FACT complex subunit SSRP1 (SSRP1) in Canis lupus

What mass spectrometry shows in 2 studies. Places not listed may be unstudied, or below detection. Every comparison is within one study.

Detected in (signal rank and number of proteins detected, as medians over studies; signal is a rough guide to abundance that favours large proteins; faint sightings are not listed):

  SI-6 cells (Canis lupus familiaris with Influenza A virus) — #700 of 1300 (1 study)
  MDCK cells (Canis lupus familiaris with Influenza A virus) — #740 of 1300 (1 study)
  endothelial colony-forming cells — #2500 of 7200 (1 study)